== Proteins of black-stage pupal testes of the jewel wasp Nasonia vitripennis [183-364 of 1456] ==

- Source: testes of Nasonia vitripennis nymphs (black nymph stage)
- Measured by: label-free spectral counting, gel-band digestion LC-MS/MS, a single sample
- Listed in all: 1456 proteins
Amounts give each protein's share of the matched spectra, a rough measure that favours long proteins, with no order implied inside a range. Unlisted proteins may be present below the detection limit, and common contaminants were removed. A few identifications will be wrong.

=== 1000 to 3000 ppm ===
id,description
100113493,Regucalcin
100113791,Calcium-transporting ATPase
100114153,Nuclear migration protein nudC
100114529,"Fructose-1,6-bisphosphatase isozyme 2"
100114873,26S proteasome regulatory subunit 8
100115297,26S proteasome regulatory subunit 6B
100115633,ATP synthase subunit gamma
100116032,NADP-dependent oxidoreductase domain-containing protein
100116194,Microtubule-associated protein RP/EB family member 1
100116750,Adenylosuccinate synthetase
100117058,ADP/ATP translocase
100117276,Elongation factor 1-delta
100117528,chitinase
100120488,inositol-3-phosphate synthase
100120501,Cytochrome P450
100122197,Ferritin
100123007,Cullin family profile domain-containing protein
100123018,Peroxisomal multifunctional enzyme type 2
100124277,"Cytochrome b-c1 complex subunit 2, mitochondrial"
A0A7M6UNP1,Calreticulin
A0A7M6UV94,Adenosylhomocysteinase
A0A7M7G1Z9,AAA+ ATPase domain-containing protein
A0A7M7G2G8,"Very long-chain specific acyl-CoA dehydrogenase, mitochondrial"
A0A7M7H6T8,Staphylococcal nuclease domain-containing protein 1
A0A7M7H7I7,Glycine N-methyltransferase
A0A7M7LJG5,AAA+ ATPase domain-containing protein
A0A7M7LLY6,Prolyl endopeptidase
A0A7M7Q2W4,Rab GDP dissociation inhibitor
A0A7M7QDF5,Adenylyl cyclase-associated protein
A0A7M7QG82,Vacuolar proton pump subunit B
A0A7M7QGL2,Alanine--tRNA ligase
A0A7M7QIR9,RRM domain-containing protein
A0A7M7QS23,Importin N-terminal domain-containing protein
A0A7M7QU47,Acetyl-CoA hydrolase

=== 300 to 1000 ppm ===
gene_or_accession,protein_name
100113596,Aldehyde dehydrogenase domain-containing protein
100113651,Annexin
100113768,Exportin-1
100114006,MSP domain-containing protein
100114055,PCI domain-containing protein
100114064,Triosephosphate isomerase
100114116,GTP-binding nuclear protein
100114163,Profilin
100114169,Peptidase A1 domain-containing protein
100114285,60S acidic ribosomal protein P0
100114394,serine--tRNA ligase
100114465,Ras-related protein Rab-1A
100114669,Eukaryotic translation initiation factor 3 subunit M
100114751,Electron transfer flavoprotein subunit beta
100114871,CS domain-containing protein
100115023,AAA+ ATPase domain-containing protein
100115049,glutathione transferase
100115070,Eukaryotic translation initiation factor 5A
100115111,PCI domain-containing protein
100115262,Proteasome subunit alpha type
100115368,W2 domain-containing protein
100115429,Large ribosomal subunit protein uL1
100115508,Transaldolase
100115579,acetyl-CoA C-acyltransferase
100115746,"L-2-hydroxyglutarate dehydrogenase, mitochondrial"
100115790,Small ribosomal subunit protein uS5
100115802,40S ribosomal protein S4
100116055,Eukaryotic translation initiation factor 3 subunit A
100116064,phosphoserine transaminase
100116183,H15 domain-containing protein
100116270,Tubulin alpha chain
100116376,Ferritin
100116455,Rab proteins geranylgeranyltransferase component A
100116460,Dolichyl-diphosphooligosaccharide--protein glycosyltransferase subunit 1
100116785,NSFL1 cofactor p47
100116902,Small ribosomal subunit protein uS2
100116975,Acetyl-CoA hydrolase
100117097,Hydroxysteroid dehydrogenase-like protein 2
100117222,Alpha-galactosidase
100117287,Large ribosomal subunit protein uL11
100117468,Protein phosphatase PP2A regulatory subunit A
100117671,AAA+ ATPase domain-containing protein
100117923,Gamma-interferon inducible lysosomal thiol reductase
100117945,"Asparagine--tRNA ligase, cytoplasmic"
100117970,acetyl-CoA C-acetyltransferase
100118195,Proteasome subunit alpha type
100118208,Eukaryotic peptide chain release factor subunit 1
100118637,Proteasome subunit alpha type
100119627,Eukaryotic translation initiation factor 2 subunit 1
100119733,Tubulin beta chain
100120111,VOC domain-containing protein
100120280,Heat shock 70 kDa protein cognate 4
100120516,Voltage-dependent anion-selective channel protein 3
100120560,proteasome endopeptidase complex
100120848,Pyruvate dehydrogenase E1 component subunit beta
100121167,Mitochondrial import receptor subunit TOM70
100121273,Elongation factor Tu
100121281,Agenet-like domain-containing protein
100121377,26S proteasome non-ATPase regulatory subunit 2
100121384,26S proteasome non-ATPase regulatory subunit 5
100121865,m7GpppX diphosphatase
100122043,Ran-GTPase activating protein 1 C-terminal domain-containing protein
100122352,Peroxin-19
100122756,Ubiquitin thioesterase OTU
100122952,Tyr recombinase domain-containing protein
100123346,CUB domain-containing protein
100123673,26S proteasome non-ATPase regulatory subunit 6
100123853,CH-like domain-containing protein
100124235,"phosphoglucomutase (alpha-D-glucose-1,6-bisphosphate-dependent)"
100680414,Small ribosomal subunit protein uS9
A0A7M6UDH8,glutathione transferase
A0A7M6UF45,Motile sperm domain-containing protein 2
A0A7M6UG08,Eukaryotic translation initiation factor 4 gamma 3-like
A0A7M6UNT5,Serpin domain-containing protein
A0A7M6URF2,alpha-glucosidase
A0A7M6URH4,Glucosidase II subunit alpha
A0A7M6UV03,PCI domain-containing protein
A0A7M6W5M5,NADP-dependent oxidoreductase domain-containing protein
A0A7M7G2G6,Glutamate decarboxylase
A0A7M7G2K5,UBX domain-containing protein 4
A0A7M7G3F1,Dihydrolipoyl dehydrogenase
A0A7M7G4L4,Pseudouridylate synthase 7 homolog
A0A7M7G4Q8,Phosphoglycerate mutase
A0A7M7G5E6,Elongation factor 1-beta
A0A7M7G6J2,Pyruvate dehydrogenase E1 component subunit beta
A0A7M7G989,COP9 signalosome complex subunit 4
A0A7M7G9D0,Leukotriene A(4) hydrolase
A0A7M7GAN4,Eukaryotic peptide chain release factor GTP-binding subunit
A0A7M7GB40,Large ribosomal subunit protein uL18
A0A7M7GC84,alanine transaminase
A0A7M7GCM7,Uncharacterized protein
A0A7M7GDC0,thioredoxin-disulfide reductase (NADPH)
A0A7M7GFP2,Eukaryotic translation initiation factor 3 subunit B
A0A7M7GH43,NADP-dependent oxidoreductase domain-containing protein
A0A7M7GLB3,Importin N-terminal domain-containing protein
A0A7M7H1Q6,Uncharacterized protein
A0A7M7H2Y9,Methanethiol oxidase
A0A7M7H3I1,Uncharacterized protein
A0A7M7H5E7,Enolase
A0A7M7H6U9,Malic enzyme
A0A7M7H7B5,AAA+ ATPase domain-containing protein
A0A7M7H8W7,Uncharacterized protein
A0A7M7H8Z0,Cuticlin-1
A0A7M7H9Q6,Saccharopine dehydrogenase NADP binding domain-containing protein
A0A7M7H9V1,Rieske domain-containing protein
A0A7M7HA42,chymotrypsin
A0A7M7HFP2,threonine--tRNA ligase
A0A7M7IR85,Ubiquitin carboxyl-terminal hydrolase
A0A7M7IRZ0,Hsp90 co-chaperone Cdc37
A0A7M7ISG8,Electron transfer flavoprotein subunit alpha
A0A7M7IVN7,Succinate--CoA ligase
A0A7M7LM68,pyruvate dehydrogenase (acetyl-transferring)
A0A7M7LQ87,Nuclear protein localization protein 4 homolog
A0A7M7LQ93,Calponin-homology (CH) domain-containing protein
A0A7M7PZX8,Insulin-degrading enzyme
A0A7M7Q270,peptidylprolyl isomerase
A0A7M7Q2E2,Aspartate aminotransferase
A0A7M7Q608,Aldehyde dehydrogenase domain-containing protein
A0A7M7Q6R8,"N-alpha-acetyltransferase 15, NatA auxiliary subunit"
A0A7M7Q978,Peptidase M24 domain-containing protein
A0A7M7QAL7,Xaa-Pro dipeptidase
A0A7M7QDL0,"Alpha-actinin, sarcomeric"
A0A7M7QGC6,"2-oxoglutarate dehydrogenase, mitochondrial"
A0A7M7QHD9,Eukaryotic translation initiation factor 5
A0A7M7QJD4,Aminopeptidase N
A0A7M7QJM0,Small ribosomal subunit protein uS13
A0A7M7QNS7,26S proteasome non-ATPase regulatory subunit 13
A0A7M7QNT7,Uncharacterized protein
A0A7M7QP87,Fasciclin-2
A0A7M7QU27,2-oxoglutarate dehydrogenase complex component E1
A0A7M7QVM7,Vesicle-fusing ATPase
A0A7M7QWM7,"33 kDa inner dynein arm light chain, axonemal"
A0A7M7QYH7,Kinesin-like protein
A0A7M7QYZ1,Annexin
A0A7M7QZ20,Achaete scute target 1
A0A7M7R0A0,"NADH-ubiquinone oxidoreductase 75 kDa subunit, mitochondrial"
A0A7M7R1E1,ribose-phosphate diphosphokinase
A0A7M7R1K7,Uncharacterized protein
A0A7M7R4K2,N-acyl-aliphatic-L-amino acid amidohydrolase
A0A7M7R5H6,"Probable methylmalonate-semialdehyde/malonate-semialdehyde dehydrogenase [acylating], mitochondrial"
A0A7M7T775,choline-phosphate cytidylyltransferase
A0A7M7T7S8,proteasome endopeptidase complex
A0A7M7TAN9,Uncharacterized protein
A0A7M7TAR9,E3 ubiquitin-protein ligase TRIP12
A0A7M7TBN8,Large ribosomal subunit protein uL6
A0A7M7TCR3,Aminopeptidase
EH1,Epoxide hydrolase
OBP18,Putative odorant binding protein 18